**5565025 (Lysine--tRNA ligase), Aedes aegypti**

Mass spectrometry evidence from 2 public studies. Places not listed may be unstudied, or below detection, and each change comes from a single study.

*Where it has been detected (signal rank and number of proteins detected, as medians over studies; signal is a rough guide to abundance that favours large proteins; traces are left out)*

testis (Aedes aegypti with Wolbachia pipientis) | no. 450 of 2400 (1 study)
embryo (Aedes aegypti with Wolbachia pipientis) | no. 540 of 1000 (1 study)
Aag-2 cells | no. 850 of 1400 (1 study)
Aag-2 cells (Aedes aegypti with Chikungunya virus) | no. 800 of 1300 (1 study)